Proteins in the membrane fraction of cultured primary human cortical astrocytes (rows 1–270 of 3788)

Commercial primary human cortical astrocytes, described as fetal in origin, were grown on poly-L-lysine in astrocyte medium with low serum and a growth supplement. Cells were homogenized, nuclei and debris were removed at low speed, and a crude membrane pellet was collected at 10,000 g and analysed by label-free SWATH mass spectrometry. These cells served as the non-tumour comparison for glioblastoma cells in the study.

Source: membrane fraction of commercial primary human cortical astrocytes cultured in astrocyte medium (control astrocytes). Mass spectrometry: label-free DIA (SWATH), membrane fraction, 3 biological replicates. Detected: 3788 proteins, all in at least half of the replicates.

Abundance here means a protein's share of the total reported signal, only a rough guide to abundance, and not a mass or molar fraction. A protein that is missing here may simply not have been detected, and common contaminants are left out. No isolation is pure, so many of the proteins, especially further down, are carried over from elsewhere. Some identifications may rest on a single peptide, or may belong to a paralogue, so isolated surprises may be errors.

| Rank | Gene | Protein id | Abundance (%) | Found in | Usual location |
| --- | --- | --- | --- | --- | --- |
| 1 | ACTG1 | P63261 | 2.7 | 3/3 | cytoplasm and cytoskeleton |
| 2 | ANXA2 | P07355 | 2.1 | 3/3 | secreted and extracellular space |
| 3 | GAPDH | P04406 | 1.5 | 3/3 | cytoplasm and cytosol |
| 4 | H2BC12/H2BC12L/H2BC5/… | O60814 | 0.99 | 3/3 | nucleus and chromosome |
| 5 | H2AX | P16104 | 0.99 | 3/3 | nucleus and chromosome |
| 6 | H4C1 | P62805 | 0.89 | 3/3 | nucleus and chromosome |
| 7 | TUBB6 | Q9BUF5 | 0.76 | 3/3 | cytoplasm and cytoskeleton |
| 8 | LGALS1 | P09382 | 0.73 | 3/3 | secreted and extracellular space |
| 9 | ANXA5 | P08758 | 0.61 | 3/3 |  |
| 10 | VIM | P08670 | 0.54 | 3/3 | cytoplasm and cytoskeleton |
| 11 | RPS27A | P62979 | 0.53 | 3/3 | cytoplasm and nucleus |
| 12 | SLC25A6 | P12236 | 0.48 | 3/3 | mitochondrion and membrane |
| 13 | ANXA1 | P04083 | 0.48 | 3/3 | nucleus and cytoplasm |
| 14 | MYH9 | P35579 | 0.43 | 3/3 | cytoplasm and cytoskeleton |
| 15 | GNAS | Q5JWF2 | 0.42 | 3/3 | cell membrane and apical cell membrane |
| 16 | HSPE1 | P61604 | 0.42 | 3/3 | mitochondrion |
| 17 | TUBA1C | Q9BQE3 | 0.42 | 3/3 | cytoplasm and cytoskeleton |
| 18 | GNB4 | Q9HAV0 | 0.38 | 3/3 |  |
| 19 | YWHAE | P62258 | 0.37 | 3/3 | nucleus and cytoplasm |
| 20 | PPIA | P62937 | 0.37 | 3/3 | cytoplasm and secreted |
| 21 | EEF1A1 | P68104 | 0.37 | 3/3 | cytoplasm and nucleus |
| 22 | ENO1 | P06733 | 0.36 | 3/3 | cytoplasm and cell membrane |
| 23 | RAB13 | P51153 | 0.36 | 3/3 | cell membrane and cytoplasmic vesicle membrane |
| 24 | ATP5F1A | P25705 | 0.36 | 3/3 | mitochondrion and cell membrane |
| 25 | TUBA4A | P68366 | 0.36 | 3/3 | cytoplasm and cytoskeleton |
| 26 | CCT5 | P48643 | 0.35 | 3/3 | cytoplasm and cytoskeleton |
| 27 | HSPD1 | P10809 | 0.35 | 3/3 | mitochondrion |
| 28 | AHNAK | Q09666 | 0.35 | 3/3 | nucleus |
| 29 | VDAC1 | P21796 | 0.35 | 3/3 | mitochondrion and cell membrane |
| 30 | TUBB3 | Q13509 | 0.33 | 3/3 | cytoplasm and cytoskeleton |
| 31 | RPL27A | P46776 | 0.32 | 3/3 | cytoplasm |
| 32 | H3-7 | Q5TEC6 | 0.32 | 3/3 | nucleus and chromosome |
| 33 | PKM | P14618 | 0.32 | 3/3 | cytoplasm and nucleus |
| 34 | H2AC4/H2AC25/H2AC6 | P04908 | 0.32 | 3/3 | nucleus and chromosome |
| 35 | PPIB | P23284 | 0.31 | 3/3 | virion and endoplasmic reticulum |
| 36 | SRC | P12931 | 0.31 | 3/3 | cell membrane and mitochondrion |
| 37 | RPS15A | P62244 | 0.3 | 3/3 | cytoplasm and nucleus |
| 38 | PFN1 | P07737 | 0.3 | 3/3 | cytoplasm and cytoskeleton |
| 39 | HSP90B1 | P14625 | 0.3 | 3/3 | endoplasmic reticulum and sarcoplasmic reticulum lumen |
| 40 | HSPA5 | P11021 | 0.29 | 3/3 | endoplasmic reticulum and melanosome |
| 41 | ANXA6 | P08133 | 0.29 | 3/3 | cytoplasm and melanosome |
| 42 | TUBB | P07437 | 0.28 | 3/3 | cytoplasm and cytoskeleton |
| 43 | RPS16 | P62249 | 0.28 | 3/3 | cytoplasm and nucleus |
| 44 | CFL1 | P23528 | 0.28 | 3/3 | nucleus and cytoplasm |
| 45 | ITGB1 | P05556 | 0.28 | 3/3 | cell membrane and cell projection |
| 46 | H1-1 | Q02539 | 0.28 | 3/3 | nucleus and chromosome |
| 47 | RPS13 | P62277 | 0.28 | 3/3 | cytoplasm and nucleus |
| 48 | HSP90AA1 | P07900 | 0.28 | 3/3 | nucleus and cytoplasm |
| 49 | ATP5F1B | P06576 | 0.28 | 3/3 | mitochondrion |
| 50 | LDHA | P00338 | 0.27 | 3/3 | cytoplasm |
| 51 | RPL4 | P36578 | 0.27 | 3/3 | cytoplasm |
| 52 | RPS9 | P46781 | 0.27 | 3/3 | cytoplasm and nucleus |
| 53 | H1-4 | P10412 | 0.26 | 3/3 | nucleus and chromosome |
| 54 | H1-5 | P16401 | 0.26 | 3/3 | nucleus and chromosome |
| 55 | RPL13A | P40429 | 0.26 | 3/3 | cytoplasm |
| 56 | ALDOA | P04075 | 0.26 | 3/3 | cytoplasm and myofibril |
| 57 | HSPA8 | P11142 | 0.26 | 3/3 | cytoplasm and melanosome |
| 58 | RPL6 | Q02878 | 0.26 | 3/3 | cytoplasm and cytosol |
| 59 | RPS25 | P62851 | 0.25 | 3/3 | cytoplasm |
| 60 | RAB15 | P59190 | 0.25 | 3/3 | cell membrane |
| 61 | MYL9 | P24844 | 0.25 | 3/3 | cytoplasm and cytoskeleton |
| 62 | MDH2 | P40926 | 0.25 | 3/3 | mitochondrion |
| 63 | RPL27 | P61353 | 0.25 | 3/3 | cytoplasm and cytosol |
| 64 | SLC25A3 | Q00325 | 0.24 | 3/3 | mitochondrion |
| 65 | CD59 | P13987 | 0.24 | 3/3 | cell membrane and secreted |
| 66 | PRDX2 | P32119 | 0.24 | 3/3 | cytoplasm |
| 67 | RPS3 | P23396 | 0.24 | 3/3 | cytoplasm and nucleus |
| 68 | RPL7A | P62424 | 0.23 | 3/3 | cytoplasm |
| 69 | RPL10A | P62906 | 0.23 | 3/3 | cytoplasm |
| 70 | RACK1 | P63244 | 0.23 | 3/3 | cell membrane and cytoplasm |
| 71 | MSN | P26038 | 0.22 | 3/3 | cell membrane and cytoplasm |
| 72 | RPS3A | P61247 | 0.22 | 3/3 | cytoplasm and nucleus |
| 73 | RPS26 | P62854 | 0.22 | 3/3 | cytoplasm and cytosol |
| 74 | NT5E | P21589 | 0.22 | 3/3 | cell membrane |
| 75 | RPS11 | P62280 | 0.22 | 3/3 | cytoplasm and nucleus |
| 76 | ITGB6 | P18564 | 0.22 | 3/3 | cell membrane and cell junction |
| 77 | H2BC26 | Q8N257 | 0.21 | 3/3 | nucleus and chromosome |
| 78 | EEF2 | P13639 | 0.21 | 3/3 | cytoplasm and nucleus |
| 79 | COX4I1 | P13073 | 0.21 | 3/3 | mitochondrion |
| 80 | RPL34 | P49207 | 0.21 | 3/3 | cytoplasm and cytosol |
| 81 | RPL13 | P26373 | 0.21 | 3/3 | cytoplasm |
| 82 | HSP90AB1 | P08238 | 0.21 | 3/3 | cytoplasm and melanosome |
| 83 | RPS18 | P62269 | 0.21 | 3/3 | cytoplasm |
| 84 | RPL18 | Q07020 | 0.21 | 3/3 | cytoplasm and cytosol |
| 85 | RPLP0 | P05388 | 0.21 | 3/3 | nucleus and cytoplasm |
| 86 | CALR | P27797 | 0.2 | 3/3 | endoplasmic reticulum and cytoplasm |
| 87 | VDAC2 | P45880 | 0.2 | 3/3 | mitochondrion and membrane |
| 88 | RPL7 | P18124 | 0.2 | 3/3 | cytoplasm |
| 89 | SERPINH1 | P50454 | 0.2 | 3/3 | endoplasmic reticulum |
| 90 | SLC25A5 | P05141 | 0.2 | 3/3 | mitochondrion and membrane |
| 91 | RPL22 | P35268 | 0.2 | 3/3 | cytoplasm |
| 92 | PDIA3 | P30101 | 0.2 | 3/3 | endoplasmic reticulum and melanosome |
| 93 | RPL8 | P62917 | 0.2 | 3/3 | cytoplasm |
| 94 | RPL31 | P62899 | 0.19 | 3/3 | cytoplasm |
| 95 | SEPTIN11 | Q9NVA2 | 0.19 | 3/3 | cytoplasm and cytoskeleton |
| 96 | S100A10 | P60903 | 0.19 | 3/3 |  |
| 97 | RPS6 | P62753 | 0.19 | 3/3 | cytoplasm and nucleus |
| 98 | YWHAH | Q04917 | 0.19 | 3/3 |  |
| 99 | PRDX1 | Q06830 | 0.19 | 3/3 | cytoplasm and melanosome |
| 100 | RPS4X | P62701 | 0.19 | 3/3 | cytoplasm and nucleus |
| 101 | CS | O75390 | 0.19 | 3/3 | mitochondrion |
| 102 | CD63 | P08962 | 0.19 | 3/3 | cell membrane and lysosome |
| 103 | RPL24 | P83731 | 0.19 | 3/3 | cytoplasm |
| 104 | RPL9 | P32969 | 0.19 | 3/3 | cytoplasm |
| 105 | RPL26 | P61254 | 0.19 | 3/3 | cytoplasm |
| 106 | NME2 | P22392 | 0.19 | 3/3 | cytoplasm and cell projection |
| 107 | FN1 | P02751 | 0.19 | 3/3 | secreted and extracellular space |
| 108 | HNRNPC | P07910 | 0.19 | 3/3 | nucleus |
| 109 | RPL12 | P30050 | 0.18 | 3/3 | cytoplasm |
| 110 | EIF4A1 | P60842 | 0.18 | 3/3 | cytoplasm and perinuclear region |
| 111 | LRRC59 | Q96AG4 | 0.18 | 3/3 | microsome membrane and endoplasmic reticulum |
| 112 | RPS23 | P62266 | 0.17 | 3/3 | cytoplasm and cytosol |
| 113 | RTN4 | Q9NQC3 | 0.17 | 3/3 | endoplasmic reticulum and cell membrane |
| 114 | RPL3 | P39023 | 0.17 | 3/3 | nucleus and nucleolus |
| 115 | RPL23A | P62750 | 0.17 | 3/3 | cytoplasm and nucleus |
| 116 | RPSA | P08865 | 0.17 | 3/3 | cell membrane and cytoplasm |
| 117 | ARF4 | P18085 | 0.17 | 3/3 | Golgi and membrane |
| 118 | TUBB4B | P68371 | 0.17 | 3/3 | cytoplasm and cytoskeleton |
| 119 | ABCB6 | Q9NP58 | 0.16 | 3/3 | cell membrane and mitochondrion |
| 120 | TAGLN | Q01995 | 0.16 | 3/3 | cytoplasm |
| 121 | CANX | P27824 | 0.16 | 3/3 | endoplasmic reticulum and mitochondrion |
| 122 | YWHAZ | P63104 | 0.16 | 3/3 | cytoplasm and melanosome |
| 123 | RPS7 | P62081 | 0.16 | 3/3 | cytoplasm and cytoskeleton |
| 124 | LDHB | P07195 | 0.16 | 3/3 | cytoplasm and mitochondrion |
| 125 | RPS2 | P15880 | 0.16 | 3/3 | cytoplasm and nucleus |
| 126 | BSG | P35613 | 0.16 | 3/3 | melanosome and cell membrane |
| 127 | NPM1 | P06748 | 0.16 | 3/3 | nucleus and nucleolus |
| 128 | RPL30 | P62888 | 0.16 | 3/3 | cytoplasm |
| 129 | ACTN4 | O43707 | 0.15 | 3/3 | nucleus and cytoplasm |
| 130 | RPL35 | P42766 | 0.15 | 3/3 | cytoplasm |
| 131 | COX6C | P09669 | 0.15 | 3/3 | mitochondrion |
| 132 | RPL14 | P50914 | 0.15 | 3/3 | cytoplasm |
| 133 | RPL11 | P62913 | 0.15 | 3/3 | nucleus and nucleolus |
| 134 | RPL28 | P46779 | 0.15 | 3/3 | cytoplasm |
| 135 | IKBIP | Q70UQ0 | 0.15 | 3/3 | endoplasmic reticulum |
| 136 | PHB1 | P35232 | 0.15 | 3/3 | mitochondrion and nucleus |
| 137 | RPS20 | P60866 | 0.15 | 3/3 | cytoplasm |
| 138 | RPL35A | P18077 | 0.15 | 3/3 | cytoplasm |
| 139 | P4HB | P07237 | 0.15 | 3/3 | endoplasmic reticulum and melanosome |
| 140 | HNRNPA1 | P09651 | 0.15 | 3/3 | nucleus and cytoplasm |
| 141 | LAMP1 | P11279 | 0.15 | 3/3 | lysosome and endosome membrane |
| 142 | RPL23 | P62829 | 0.14 | 3/3 | cytoplasm |
| 143 | RPL10 | P27635 | 0.14 | 3/3 | cytoplasm |
| 144 | CD44 | P16070 | 0.14 | 3/3 | cell membrane and cell projection |
| 145 | GNAI2 | P04899 | 0.14 | 3/3 | cytoplasm and cytoskeleton |
| 146 | ITGA3 | P26006 | 0.14 | 3/3 | cell membrane and cell projection |
| 147 | HSPA9 | P38646 | 0.14 | 3/3 | mitochondrion and nucleus |
| 148 | CYB5R3 | P00387 | 0.14 | 3/3 | endoplasmic reticulum and mitochondrion |
| 149 | GSTP1 | P09211 | 0.14 | 3/3 | cytoplasm and mitochondrion |
| 150 | HNRNPA2B1 | P22626 | 0.14 | 3/3 | nucleus and nucleoplasm |
| 151 | PDIA6 | Q15084 | 0.13 | 3/3 | endoplasmic reticulum and cell membrane |
| 152 | LAMP2 | P13473 | 0.13 | 3/3 | lysosome and endosome membrane |
| 153 | EIF5A | P63241 | 0.13 | 3/3 | cytoplasm and nucleus |
| 154 | HADHA | P40939 | 0.13 | 3/3 | mitochondrion |
| 155 | RPS8 | P62241 | 0.13 | 3/3 | cytoplasm and membrane |
| 156 | RPL15 | P61313 | 0.13 | 3/3 | cytoplasm |
| 157 | LMNA | P02545 | 0.13 | 3/3 | nucleus and nucleoplasm |
| 158 | PRDX3 | P30048 | 0.13 | 3/3 | mitochondrion and cytoplasm |
| 159 | RPS14 | P62263 | 0.12 | 3/3 | cytoplasm and nucleus |
| 160 | RPL21 | P46778 | 0.12 | 3/3 | cytoplasm and cytosol |
| 161 | MT-CO2 | P00403 | 0.12 | 3/3 | mitochondrion |
| 162 | RPS19 | P39019 | 0.12 | 3/3 | cytoplasm and nucleus |
| 163 | RAB5C | P51148 | 0.12 | 3/3 | cell membrane and early endosome membrane |
| 164 | RAB7A | P51149 | 0.12 | 3/3 | cytoplasmic vesicle and phagosome membrane |
| 165 | ATP1A1 | P05023 | 0.12 | 3/3 | cell membrane and basolateral cell membrane |
| 166 | FAU | P62861 | 0.12 | 3/3 | cytoplasm and nucleus |
| 167 | GNB1 | P62873 | 0.12 | 3/3 |  |
| 168 | RPL38 | P63173 | 0.12 | 3/3 | cytoplasm |
| 169 | CAND1 | Q86VP6 | 0.12 | 3/3 | cytoplasm and nucleus |
| 170 | PHB2 | Q99623 | 0.12 | 3/3 | mitochondrion and cytoplasm |
| 171 | RPS21 | P63220 | 0.12 | 3/3 | cytoplasm and cytosol |
| 172 | PRDX4 | Q13162 | 0.12 | 3/3 | cytoplasm and endoplasmic reticulum |
| 173 | RPL17 | P18621 | 0.12 | 3/3 | cytoplasm |
| 174 | ATP5PO | P48047 | 0.12 | 3/3 | mitochondrion |
| 175 | RAB11B | Q15907 | 0.12 | 3/3 | recycling endosome membrane and cytoplasmic vesicle |
| 176 | UGT2B17/UGT2B15/UGT2B4/… | O75795 | 0.11 | 2/3 | endoplasmic reticulum |
| 177 | CAV1 | Q03135 | 0.11 | 3/3 | Golgi and cell membrane |
| 178 | THY1 | P04216 | 0.11 | 3/3 | cell membrane |
| 179 | SEPTIN7 | Q16181 | 0.11 | 3/3 | cytoplasm and chromosome |
| 180 | RPL19 | P84098 | 0.11 | 3/3 | cytoplasm |
| 181 | TUFM | P49411 | 0.11 | 3/3 | mitochondrion |
| 182 | MYL12B/MYL12A | O14950 | 0.11 | 3/3 |  |
| 183 | SEPTIN2 | Q15019 | 0.11 | 3/3 | cytoplasm and cytoskeleton |
| 184 | PCBP2 | Q15366 | 0.11 | 3/3 | nucleus and cytoplasm |
| 185 | CKAP4 | Q07065 | 0.11 | 3/3 | endoplasmic reticulum and cell membrane |
| 186 | TAGLN2 | P37802 | 0.11 | 3/3 |  |
| 187 | RPL32 | P62910 | 0.11 | 3/3 | cytoplasm |
| 188 | TPI1 | P60174 | 0.11 | 3/3 | cytoplasm |
| 189 | MYADM | Q96S97 | 0.11 | 3/3 | membrane |
| 190 | RPS5 | P46782 | 0.11 | 3/3 | cytoplasm and nucleus |
| 191 | CLIC1 | O00299 | 0.1 | 3/3 | nucleus and cytoplasm |
| 192 | RALA | P11233 | 0.1 | 3/3 | cell membrane and cleavage furrow |
| 193 | GANAB | Q14697 | 0.1 | 3/3 | endoplasmic reticulum and Golgi |
| 194 | RPS12 | P25398 | 0.1 | 3/3 | cytoplasm and nucleus |
| 195 | RPS10 | P46783 | 0.1 | 3/3 | cytoplasm and nucleus |
| 196 | HNRNPD | Q14103 | 0.1 | 3/3 | nucleus and cytoplasm |
| 197 | FLNA | P21333 | 0.1 | 3/3 | cytoplasm and cell cortex |
| 198 | MYOF | Q9NZM1 | 0.1 | 3/3 | cell membrane and nucleus |
| 199 | RAC1 | P63000 | 0.1 | 3/3 | cell membrane and melanosome |
| 200 | RAP1A | P62834 | 0.099 | 3/3 | cell membrane and cytoplasm |
| 201 | CAVIN1 | Q6NZI2 | 0.099 | 3/3 | membrane and caveola |
| 202 | OCIAD2 | Q56VL3 | 0.098 | 3/3 | endosome and mitochondrion |
| 203 | VDAC3 | Q9Y277 | 0.098 | 3/3 | mitochondrion and membrane |
| 204 | RPL5 | P46777 | 0.098 | 3/3 | cytoplasm and nucleus |
| 205 | ATP5MG | O75964 | 0.098 | 3/3 | mitochondrion |
| 206 | CTSB | P07858 | 0.097 | 3/3 | lysosome and melanosome |
| 207 | ACTN1 | P12814 | 0.096 | 3/3 | cytoplasm and cytoskeleton |
| 208 | GLUD1 | P00367 | 0.096 | 3/3 | mitochondrion and endoplasmic reticulum |
| 209 | RPS28 | P62857 | 0.095 | 3/3 | cytoplasm and cytosol |
| 210 | RPN1 | P04843 | 0.094 | 3/3 | endoplasmic reticulum and melanosome |
| 211 | RPL18A | Q02543 | 0.093 | 3/3 | cytoplasm |
| 212 | SEC61A1 | P61619 | 0.093 | 3/3 | endoplasmic reticulum |
| 213 | RHOC | P08134 | 0.093 | 3/3 | cell membrane and cleavage furrow |
| 214 | CHID1 | Q9BWS9 | 0.093 | 3/3 | secreted and lysosome |
| 215 | DDOST | P39656 | 0.091 | 3/3 | endoplasmic reticulum |
| 216 | SND1 | Q7KZF4 | 0.091 | 3/3 | cytoplasm and nucleus |
| 217 | S100A11 | P31949 | 0.091 | 3/3 | cytoplasm and nucleus |
| 218 | H3C1/H3-3A/H3C15 | P68431 | 0.091 | 3/3 | nucleus and chromosome |
| 219 | PDIA4 | P13667 | 0.09 | 3/3 | endoplasmic reticulum and melanosome |
| 220 | HNRNPK | P61978 | 0.089 | 3/3 | cytoplasm and nucleus |
| 221 | SLC2A1 | P11166 | 0.089 | 3/3 | cell membrane and melanosome |
| 222 | ANXA11 | P50995 | 0.089 | 3/3 | cytoplasm and melanosome |
| 223 | PTBP1 | P26599 | 0.088 | 3/3 | nucleus |
| 224 | MYL6 | P60660 | 0.088 | 3/3 |  |
| 225 | MMP14 | P50281 | 0.087 | 3/3 | cell membrane and melanosome |
| 226 | RAN | P62826 | 0.087 | 3/3 | nucleus and cytoplasm |
| 227 | EIF4A3 | P38919 | 0.087 | 3/3 | nucleus and cytoplasm |
| 228 | PLOD2 | O00469 | 0.086 | 3/3 | rough endoplasmic reticulum membrane |
| 229 | ZC3HAV1 | Q7Z2W4 | 0.085 | 3/3 | cytoplasm and nucleus |
| 230 | BCAP31 | P51572 | 0.085 | 3/3 | endoplasmic reticulum |
| 231 | CD151 | P48509 | 0.085 | 3/3 | cell membrane |
| 232 | CYCS | P99999 | 0.084 | 3/3 | mitochondrion |
| 233 | GOT2 | P00505 | 0.084 | 3/3 | mitochondrion and cell membrane |
| 234 | SCD | O00767 | 0.084 | 3/3 | endoplasmic reticulum |
| 235 | ECHS1 | P30084 | 0.084 | 3/3 | mitochondrion |
| 236 | HADHB | P55084 | 0.083 | 3/3 | mitochondrion and endoplasmic reticulum |
| 237 | HNRNPU | Q00839 | 0.083 | 3/3 | nucleus and chromosome |
| 238 | SEPTIN9 | Q9UHD8 | 0.083 | 3/3 | cytoplasm and cytoskeleton |
| 239 | ATP5F1C | P36542 | 0.082 | 3/3 | mitochondrion |
| 240 | PLEC | Q15149 | 0.082 | 3/3 | cytoplasm and cytoskeleton |
| 241 | COL1A1 | P02452 | 0.082 | 3/3 | secreted and extracellular space |
| 242 | MAP1B | P46821 | 0.081 | 3/3 | cytoplasm and cytoskeleton |
| 243 | HMGB1 | P09429 | 0.081 | 3/3 | nucleus and chromosome |
| 244 | FKBP10 | Q96AY3 | 0.081 | 3/3 | endoplasmic reticulum |
| 245 | TKT | P29401 | 0.081 | 3/3 |  |
| 246 | HMGA1 | P17096 | 0.08 | 3/3 | nucleus and chromosome |
| 247 | HNRNPM | P52272 | 0.08 | 3/3 | nucleus and nucleolus |
| 248 | RRAS | P10301 | 0.08 | 3/3 | cell membrane |
| 249 | SURF4 | O15260 | 0.08 | 3/3 | endoplasmic reticulum and Golgi |
| 250 | CTSD | P07339 | 0.079 | 3/3 | lysosome and melanosome |
| 251 | SFPQ | P23246 | 0.078 | 3/3 | nucleus and cytoplasm |
| 252 | SRSF2 | Q01130 | 0.077 | 3/3 | nucleus and nucleoplasm |
| 253 | TPM3 | P06753 | 0.077 | 3/3 | cytoplasm and cytoskeleton |
| 254 | SSR4 | P51571 | 0.076 | 3/3 | endoplasmic reticulum |
| 255 | RPL36 | Q9Y3U8 | 0.076 | 3/3 | cytoplasm and cytosol |
| 256 | RPS27 | P42677 | 0.076 | 3/3 | cytoplasm and nucleus |
| 257 | GNB2 | P62879 | 0.076 | 3/3 | cytoplasm and perinuclear region |
| 258 | CNN2 | Q99439 | 0.076 | 3/3 |  |
| 259 | RPS15 | P62841 | 0.075 | 3/3 | cytoplasm |
| 260 | CLTC | Q00610 | 0.075 | 3/3 | cytoplasmic vesicle membrane and membrane |
| 261 | ATP5PB | P24539 | 0.075 | 3/3 | mitochondrion |
| 262 | PGK1 | P00558 | 0.075 | 3/3 | cytoplasm and cytosol |
| 263 | RAB1A | P62820 | 0.074 | 3/3 | Golgi and endoplasmic reticulum |
| 264 | CDC42 | P60953 | 0.074 | 3/3 | cell membrane and cytoplasm |
| 265 | COTL1 | Q14019 | 0.074 | 3/3 | cytoplasm and cytoskeleton |
| 266 | DTYMK | P23919 | 0.072 | 3/3 |  |
| 267 | WDR1 | O75083 | 0.072 | 3/3 | cytoplasm and cytoskeleton |
| 268 | HNRNPR | O43390 | 0.072 | 3/3 | nucleus and microsome |
| 269 | SSBP1 | Q04837 | 0.071 | 3/3 | mitochondrion |
| 270 | ALDH2 | P05091 | 0.071 | 3/3 | mitochondrion |

This is a crude membrane pellet rather than purified plasma membrane, so abundant cytosolic proteins such as GAPDH, tubulins and ribosomal proteins rank high beside annexins, G-protein subunits, integrin beta-1 and SRC. Core histones are also prominent, which points to chromatin carried into the pellet.